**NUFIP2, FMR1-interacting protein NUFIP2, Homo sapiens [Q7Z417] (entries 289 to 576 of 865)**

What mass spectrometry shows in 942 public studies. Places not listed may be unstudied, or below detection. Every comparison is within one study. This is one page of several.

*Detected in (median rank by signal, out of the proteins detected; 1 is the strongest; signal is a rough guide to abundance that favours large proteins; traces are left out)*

- B-ALL cells; #1200 of 1800 (1 study)
- MCF-7 cells; #2100 of 5900 (23 studies, middle half 1600 to 2600)
- ML-2 cells; #2100 of 5800 (1 study)
- HEL cells; #2000 of 5500 (1 study)
- KG-1a cells; #2100 of 6000 (1 study)
- ECRF24 cells; #1600 of 3300 (1 study)
- astrocytes (Homo sapiens with Human immunodeficiency virus 1 with Severe acute respiratory syndrome coronavirus 2); #2100 of 5600 (1 study)
- NCH82 cells; #1400 of 2600 (1 study)
- BT-474 cells; #2100 of 5800 (4 studies, 1400 to 2300)
- metastatic tumor; #1300 of 2100 (1 study)
- Ewing sarcoma xenograft tumors (Homo sapiens with Mus musculus); #2100 of 5600 (1 study)
- neurons; #2100 of 5800 (1 study)
- KCNR cells; #2600 of 8700 (1 study)
- P12-ICHIKAWA cells; #1600 of 3300 (1 study)
- Huh7 xenograft tumor (Homo sapiens with Mus musculus); #1800 of 4400 (1 study)
- H460 cells; #1900 of 4800 (2 studies, 1300 to 2600)
- cultured cancer cells; #2500 of 8300 (1 study)
- AsPC-1 cells; #2000 of 5300 (2 studies, 1700 to 2400)
- AMO-1 cells; #1800 of 3900 (2 studies, 1500 to 2000)
- LPS141 cells; #2300 of 6600 (1 study)
- neural stem cells; #2600 of 8400 (2 studies, 1900 to 3300)
- HPB-ALL cells; #1600 of 3200 (1 study)
- RPE1 cells; #1700 of 3800 (4 studies, 1100 to 2100)
- TEX cells; #2300 of 6800 (1 study)
- ME-1 cells; #2100 of 5800 (1 study)
- iPSC-derived endothelial cells; #2300 of 6700 (1 study)
- HSB-2 cells; #1600 of 3300 (1 study)
- KG-1 cells; #2200 of 6000 (1 study)
- LM3 cells; #2100 of 5300 (1 study)
- synovial fibroblasts; #1800 of 4100 (2 studies, 720 to 2900)
- PSN1 cells; #2700 of 8900 (1 study)
- WPMY-1 cells; #1600 of 3100 (1 study)
- bronchial epithelial cells; #1700 of 3700 (3 studies, 1100 to 2000)
- 786-O cells; #1300 of 2200 (1 study)
- HD-MB03 cells; #1900 of 4300 (2 studies, 1600 to 2200)
- midbrain organoids; #2300 of 6300 (1 study)
- imBMEP-A cells; #1700 of 3500 (1 study)
- lung; #2700 of 8800 (3 studies, 2500 to 3500)
- A375R cells; #2200 of 5600 (1 study)
- HPDE cells; #1400 of 2500 (1 study)
- SUP-T1 cells; #1500 of 2700 (2 studies)
- NCI-H1975 cells; #2100 of 5500 (2 studies, 1900 to 2300)
- PANC-1 and stellate cell co-culture; #1300 of 2200 (1 study)
- THP-1 cells (Homo sapiens with Semliki Forest virus); #2000 of 4900 (1 study)
- SUIT-2 cells; #1400 of 2300 (2 studies, 1300 to 1400)
- MM.1S cells; #2200 of 5600 (8 studies, middle half 2000 to 2600)
- skin fibroblasts; #1900 of 4300 (6 studies, 1400 to 2400)
- Expi293F cells; #1700 of 3400 (1 study)
- iPS cells; #1900 of 4300 (3 studies, 1800 to 2500)
- hESC-derived organoids; #2500 of 7200 (1 study)
- dental pulp stem cells; #1900 of 4400 (1 study)
- LX-2 cells; #2500 of 7300 (2 studies, 2300 to 2700)
- HFF-1 cells (Homo sapiens with Human betaherpesvirus 5); #2100 of 5100 (1 study)
- H4 cells; #2100 of 5100 (1 study)
- telencephalic organoids; #2300 of 5900 (1 study)
- HEK293 Flp-In cells; #2700 of 8400 (1 study)
- LN-18 cells; #1400 of 2300 (1 study)
- double-positive cells; #2200 of 5800 (1 study)
- T47D cells; #2000 of 4800 (7 studies, 1200 to 2100)
- skeletal muscle myotubes; #1700 of 3400 (2 studies, 1300 to 2100)
- low-grade serous ovarian cancer cells; #1700 of 3400 (1 study)
- OPM-2 cells; #2700 of 8100 (1 study)
- HepG2 cells; #2300 of 6200 (19 studies, middle half 2200 to 3200)
- Huh-7 Lunet cells; #1600 of 2700 (1 study)
- bone marrow mesenchymal stromal cells; #2300 of 5800 (1 study)
- KM12SM cells; #2500 of 6700 (1 study)
- glioblastoma cells; #2400 of 6400 (5 studies, 1800 to 3100)
- stem cell-derived cerebral organoids; #2200 of 5600 (1 study)
- induced neurons; #2500 of 6700 (4 studies, 2100 to 3600)
- HEK293A cells; #2000 of 4400 (1 study)
- AC16 cells; #2400 of 6500 (2 studies, 2300 to 2500)
- T cells; #2000 of 4200 (4 studies, 1900 to 3500)
- IGROV1 cells; #2200 of 5200 (1 study)
- PL45 cells; #1500 of 2500 (1 study)
- myoblasts (Homo sapiens with Zika virus); #1700 of 3300 (1 study)
- NB4 cells; #2100 of 4900 (2 studies, 1600 to 2600)
- HMC3 cells; #2700 of 8100 (2 studies, 2600 to 2900)
- A549 cells (Homo sapiens with Influenza B virus); #2200 of 5300 (1 study)
- ARPE-19 cells; #2500 of 6600 (2 studies, 1800 to 3100)
- pancreatic neuroendocrine neoplasm; #2600 of 7000 (1 study)
- OKF6/TERT1 cells; #2000 of 4100 (1 study)
- NCI-H1650 cells; #1800 of 3300 (1 study)
- iPSC-derived cardiomyocyte differentiation culture; #2000 of 4400 (1 study)
- SK-N-BE(2) cells (Homo sapiens with Human alphaherpesvirus 3); #2300 of 5600 (1 study)
- LOUCY cells; #1900 of 3600 (1 study)
- aortic smooth muscle cells; #2200 of 5300 (1 study)
- AGS cells; #2200 of 5300 (3 studies, 2100 to 2400)
- HFF-1 cells; #2300 of 5400 (3 studies, 1700 to 3900)
- N/TERT-1 keratinocytes; #2600 of 6900 (1 study)
- mammary epithelial and breast cancer cell lines; #2000 of 4300 (1 study)
- myoblasts; #1800 of 3400 (1 study)
- U2OS cells; #2500 of 6600 (13 studies, middle half 1900 to 2800)
- ChiPS4 cells; #1900 of 3900 (1 study)
- motor cortex; #1700 of 3000 (1 study)
- NCI-H838 cells; #1800 of 3100 (1 study)
- OECM-1 cells; #2600 of 6700 (1 study)
- HUVEC; #2500 of 6500 (5 studies, 1400 to 3400)
- SK-N-BE(2) cells; #2600 of 6600 (2 studies, 2400 to 2800)
- cartilage chondrocytes; #1800 of 3100 (1 study)
- JSQ-3 cells; #1800 of 3300 (1 study)
- pancreatic cancer cells; #2500 of 6300 (3 studies, 2500 to 3000)
- dermal microvascular endothelial cells; #2600 of 6700 (2 studies, 2200 to 3100)
- dermal fibroblasts; #2500 of 5800 (6 studies, 1200 to 4000)
- articular chondrocytes; #2700 of 7200 (1 study)
- OE33 cells; #2400 of 5500 (1 study)
- neuroepithelial stem cells; #1800 of 3200 (1 study)
- medulloblastoma tumor; #2900 of 8300 (1 study)
- RD cells (Homo sapiens with Enterovirus A71); #1700 of 2600 (1 study)
- lentoid bodies; #3000 of 8700 (1 study)
- N/TERT keratinocytes; #2200 of 4700 (1 study)
- PC-3 cells; #2800 of 7200 (6 studies, 2000 to 4000)
- SCC-25 cells; #1900 of 3300 (1 study)
- brain endothelial cells; #3000 of 8500 (1 study)
- SaOS-2 cells; #2400 of 5400 (2 studies, 1500 to 3300)
- Kasumi-1 cells; #2200 of 4500 (3 studies, 1600 to 2200)
- monocyte-derived macrophages; #2500 of 5700 (6 studies, 2200 to 4100)
- dermal lymphatic endothelial cells; #2300 of 4600 (1 study)
- bone marrow mesenchymal progenitor cells; #2000 of 3500 (1 study)
- HPNE cells; #2300 of 4900 (1 study)
- Burkitt lymphoma tumor; #2300 of 4900 (1 study)
- lung adenocarcinoma cells; #2800 of 7100 (2 studies, 780 to 4800)
- JeKo-1 cells; #2500 of 5500 (1 study)
- esophagus; #2600 of 5800 (3 studies, 2200 to 3300)
- spleen; #1900 of 3200 (1 study)
- KARPAS-45 cells; #1900 of 3400 (1 study)
- SK-MEL-239 cells; #2300 of 4700 (1 study)
- DKFZ-BT40 cells; #2500 of 5600 (1 study)
- CD8+ T cells; #1800 of 2900 (1 study)
- MKN45 cells; #1700 of 2400 (1 study)
- H1975 cells; #1900 of 3000 (1 study)
- iPSC-derived astrocytes; #2800 of 6900 (3 studies, 2100 to 4000)
- SiHa cells (Homo sapiens with Human papillomavirus type 16); #2100 of 3900 (1 study)
- kidney endothelial cells; #3100 of 8500 (1 study)
- microglia; #2900 of 7200 (1 study)
- cerebral organoids; #2700 of 6500 (6 studies, 410 to 4100)
- BE(2)-C cells; #2900 of 7400 (1 study)
- SGBS preadipocytes; #1700 of 2600 (1 study)
- PEER cells; #2000 of 3400 (1 study)
- NT2-D1 cells; #2400 of 4800 (1 study)
- pancreatic tumor; #3100 of 8200 (2 studies, 2700 to 3400)
- CD4+ T cells; #3000 of 7700 (2 studies)
- melanoma; #2900 of 7400 (2 studies, 1900 to 4000)
- BLM cells; #3000 of 7700 (1 study)
- iPSC-derived microglia; #2800 of 6500 (1 study)
- blood outgrowth endothelial cells; #3100 of 8300 (1 study)
- RPMI-8226 cells; #2700 of 6200 (2 studies, 1800 to 3600)
- iPSC-derived neurons; #2800 of 6800 (6 studies, 1000 to 3800)
- NCI-H292 cells; #2700 of 6000 (1 study)
- liver sinusoidal endothelial cells; #2900 of 6800 (1 study)
- liver endothelial cells; #3200 of 8400 (1 study)
- head and neck squamous cell carcinoma tumor; #3300 of 9200 (1 study)
- GAMG cells; #2900 of 7000 (2 studies, 2200 to 3600)
- endothelial colony forming cells; #3200 of 8300 (1 study)
- bone marrow plasma cells; #2500 of 4900 (2 studies, 2200 to 2700)
- colorectal cancer organoids; #2800 of 6200 (1 study)
- THP-1 cells (Homo sapiens with Mycobacterium marinum); #1900 of 3100 (1 study)
- umbilical vein endothelial cells; #2700 of 5900 (3 studies, 2000 to 2900)
- hepatic stellate cells; #2800 of 6400 (1 study)
- HSC-6 cells; #2000 of 3200 (1 study)
- olfactory neuroepithelial cells; #1900 of 2900 (1 study)
- lung endothelial cells; #3300 of 8500 (1 study)
- ERα-CALUX cells; #2500 of 4700 (1 study)
- myotubes; #2200 of 3700 (2 studies, 1800 to 2600)
- OV81.2 cells; #3100 of 7200 (1 study)
- SK-MEL-2 cells; #2900 of 6600 (1 study)
- SK-N-SH cells (Homo sapiens with Japanese encephalitis virus); #2000 of 3200 (1 study)
- AC16 cells (Homo sapiens with Severe acute respiratory syndrome coronavirus 2); #2400 of 4400 (1 study)
- SH-SY5Y cells; #3100 of 7500 (11 studies, middle half 2900 to 3700)
- colon organoids; #3200 of 7500 (1 study)
- HMEC-1 cells; #2100 of 3300 (1 study)
- brainstem organoids; #2000 of 3000 (1 study)
- aortic endothelial cells; #2900 of 6100 (2 studies, 2600 to 3200)
- SK-MEL-147 cells; #3300 of 8000 (1 study)
- LUHMES cells; #2500 of 4700 (2 studies, 1900 to 3200)
- cardiac endothelial cells; #3400 of 8400 (1 study)
- ALL-SIL cells; #2100 of 3300 (1 study)
- PNT1A cells; #2700 of 5300 (1 study)
- SK-N-BE(2)-C cells; #2600 of 4700 (1 study)
- H1299 cells; #3200 of 7500 (2 studies, 1900 to 4600)
- metastatic pancreatic ductal adenocarcinoma tumor; #3100 of 7000 (1 study)
- Capan-2 cells; #2600 of 4900 (1 study)
- C-28/I2 cells; #2300 of 3800 (1 study)
- coronary artery smooth muscle cells; #2300 of 3800 (1 study)
- SK-N-SH cells (Homo sapiens with West Nile virus); #2100 of 3200 (1 study)
- iPSC-derived cardiomyocytes; #3000 of 6300 (4 studies, 1800 to 3600)
- patient-derived glioblastoma cells; #2400 of 4100 (1 study)
- 2102Ep cells; #2200 of 3200 (1 study)
- MEG-01 cells; #3300 of 7300 (2 studies, 3100 to 3400)
- HMy2.C1R cells; #3400 of 7700 (1 study)
- prostate tumor orthograft (Homo sapiens with Mus musculus); #2100 of 3100 (1 study)
- OV231 cells; #3300 of 7200 (1 study)
- SK-N-SH cells (Homo sapiens with Severe acute respiratory syndrome coronavirus 2); #2600 of 4600 (1 study)
- OVSAHO cells; #2700 of 5000 (1 study)
- peripheral blood mononuclear cells; #3000 of 5900 (1 study)
- leukemic stem/progenitor cells; #3400 of 7800 (1 study)
- HCC1937 cells; #2500 of 4100 (1 study)
- glioblastoma stem cells; #2300 of 3400 (1 study)
- RH36 cells; #2500 of 4300 (1 study)
- skin-derived mast cells; #2500 of 4100 (1 study)
- gingival fibroblasts (Homo sapiens with Human alphaherpesvirus 1); #2800 of 5200 (1 study)
- RCC4 cells; #3100 of 6300 (1 study)
- dentate gyrus; #2800 of 4900 (1 study)
- CaOV3 cells; #2800 of 5000 (1 study)
- stem cell-derived islets; #2700 of 4700 (1 study)
- right atrium; #2800 of 5200 (1 study)
- HFFF-TERT fibroblasts (Homo sapiens with human cytomegalovirus); #3000 of 5800 (1 study)
- H4 neuroglioma cells; #2300 of 3500 (1 study)
- induced hepatocytes; #3000 of 5900 (1 study)
- iPSC-derived cardiac cells; #3300 of 6800 (1 study)
- NBL-S cells; #2500 of 3900 (1 study)
- macrophages; #2500 of 3900 (1 study)
- pluripotent stem cell-derived neurons; #2600 of 4100 (1 study)
- meibomian gland carcinoma cells; #2500 of 3800 (1 study)
- synovial membrane; #3400 of 7000 (1 study)
- colon; #2800 of 4800 (3 studies, 1800 to 3500)
- granulosa cells; #2900 of 5200 (2 studies, 2300 to 3600)
- breast tumor; #2900 of 4900 (3 studies, 2800 to 3600)
- cardiac organoids; #3300 of 6600 (1 study)
- organotypic epidermis; #3400 of 6700 (1 study)
- kidney tubules; #2900 of 5000 (1 study)
- peripheral blood leukocytes; #2600 of 4100 (1 study)
- heart left ventricle; #3400 of 6800 (2 studies, 3200 to 3700)
- A673 cells; #3200 of 5900 (2 studies, 2400 to 4100)
- HPAF-II cells; #3000 of 4900 (1 study)
- KGN cells; #2700 of 4100 (1 study)
- CuFi-5 cells; #2600 of 3700 (1 study)
- testis; #3200 of 5700 (1 study)
- intestinal organoid monolayers (Homo sapiens with microbial community); #3400 of 6300 (1 study)
- brain microvascular endothelial cells; #3000 of 4900 (5 studies, 2600 to 3300)
- endothelial cells; #2800 of 4300 (1 study)
- pancreatic stroma; #3100 of 5300 (1 study)
- acute myeloid leukemia cells; #2800 of 4300 (1 study)
- cortical organoids; #3000 of 4900 (3 studies, 2800 to 3900)
- urinary bladder; #2900 of 4600 (1 study)
- pancreatic islets; #2900 of 4700 (3 studies, 1900 to 4000)
- bladder cancer cell lines; #3000 of 4900 (1 study)
- iPSC-derived cortical neurons; #3200 of 5500 (2 studies, 2700 to 3700)
- lung tumor; #3000 of 4700 (3 studies, 2100 to 4300)
- SW1463 cells; #4100 of 8600 (1 study)
- liver; #3400 of 6100 (5 studies, 1300 to 4100)
- NCI-H2030 cells; #3300 of 5600 (2 studies, 3000 to 3600)
- skin organoid epidermis; #3700 of 7100 (1 study)
- cerebral cortex; #3300 of 5600 (1 study)
- choroid plexus organoids; #3600 of 6300 (1 study)
- exocrine pancreas; #3700 of 6700 (1 study)
- peripheral blood leukemia cells; #3400 of 5600 (3 studies, 3000 to 3700)
- medulloblastoma; #3900 of 7700 (2 studies, 2900 to 5000)
- pleura; #3400 of 5500 (1 study)
- liver spheroids; #3600 of 5900 (1 study)
- skin tumor; #3800 of 6500 (1 study)
- mobilized peripheral blood CD34+ cells; #4300 of 8300 (1 study)
- colorectal adenoma; #3400 of 5200 (2 studies, 3400 to 3500)
- iPSC-derived midbrain progenitor cells; #3900 of 6700 (1 study)
- hepatocytes; #3400 of 5100 (1 study)
- kidney tubulointerstitium; #4000 of 6800 (1 study)
- colorectal tumor; #4900 of 10000 (1 study)
- KURAMOCHI cells; #3500 of 5100 (1 study)
- CD8+ CAR-T cells; #3900 of 6400 (1 study)
- kidney; #4000 of 6400 (1 study)
- left ventricle; #4000 of 6200 (3 studies, 3300 to 4100)
- ovarian tumor; #4300 of 7300 (3 studies, 2800 to 4600)
- enteroids; #4100 of 6300 (1 study)
- kidney cortex; #4000 of 6200 (1 study)
- colon goblet cells; #4200 of 6800 (1 study)
- jejunal enteroids; #4200 of 6700 (1 study)
- iPSC-derived macrophages; #4400 of 7200 (2 studies, 2700 to 6000)
- iPSC-derived midbrain dopaminergic neurons; #4400 of 6800 (2 studies, 4300 to 4500)
- transplanted colon organoids; #4400 of 6700 (1 study)
- PEO1 cells; #4300 of 6300 (1 study)
- prefrontal cortex; #5200 of 8500 (1 study)
- IMR-90 cells; #5100 of 7500 (1 study)
- prostate cancer organoids; #4900 of 7100 (1 study)
- NCI-H660 cells; #5800 of 9500 (1 study)
- hippocampal graft (Homo sapiens with Mus musculus); #5300 of 7600 (1 study)

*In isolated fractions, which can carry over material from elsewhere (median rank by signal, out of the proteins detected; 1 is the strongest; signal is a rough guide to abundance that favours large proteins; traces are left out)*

- Huh7 cells, cytoplasm; #250 of 5700 (1 study)
- HEK293F cells, sucrose cushion pellet; #210 of 2000 (1 study)
- fibroblasts, organelles (Homo sapiens with Murine respirovirus); #430 of 6700 (1 study)
- fibroblasts, organelles; #450 of 6700 (1 study)
- Huh7 cells, nucleus; #530 of 4200 (1 study)
- HEK293 cells, exported nanoparticle-condensate complexes; #530 of 2500 (1 study)
- fibroblasts, nucleus; #1000 of 6600 (1 study)
- fibroblasts, nucleus (Homo sapiens with Murine respirovirus); #1000 of 6600 (1 study)
- K562 cells, NP-40-soluble fraction; #1000 of 5400 (1 study)
- pancreatic cancer cell lines, culture medium; #980 of 4100 (1 study)
- colorectal cancer cell lines, culture medium; #980 of 4100 (1 study)
- cancer-associated fibroblasts, culture medium; #1000 of 4100 (1 study)
- lung cancer cell lines, culture medium; #1100 of 4100 (1 study)
- RPE1 cells, chromatin; #1300 of 4600 (1 study)